# Solute carrier family 25 member 12 (SLC25A12) in Equus caballus [A0A9L0RP67]

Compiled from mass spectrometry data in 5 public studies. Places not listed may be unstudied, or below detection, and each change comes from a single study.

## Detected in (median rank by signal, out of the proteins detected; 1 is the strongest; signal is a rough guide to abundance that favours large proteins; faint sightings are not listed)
right ventricle | rank 130 of 4600 (1 study)
left ventricle | rank 400 of 3600 (2 studies, 120 to 680)
left atrium | rank 380 of 3100 (3 studies, 170 to 780)
right atrium | rank 470 of 3900 (2 studies, 130 to 800)
deep digital flexor tendon | rank 1100 of 3900 (1 study)
common digital extensor tendon | rank 1100 of 3800 (1 study)
superficial digital flexor tendon | rank 1500 of 4600 (1 study)
articular cartilage | rank 2100 of 3000 (1 study)